# SCO6145 (Polymerase/histidinol phosphatase N-terminal domain-containing protein), Streptomyces coelicolor

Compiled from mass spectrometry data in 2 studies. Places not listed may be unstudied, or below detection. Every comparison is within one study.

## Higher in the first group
  41 h vs 29 h after inoculation (after vs before phosphate depletion) — mycelium of Streptomyces coelicolor M145 from batch fermentations — quantified only in M145 41 h (n=3)
  65 h vs 33 h after inoculation (after vs before phosphate depletion) — mycelium of Streptomyces coelicolor M1152 from batch fermentations — quantified only in M1152 65 h (n=3)
  strain 2H1A vs wild type — Streptomyces coelicolor colonies grown on SFM agar — 2x (n=3)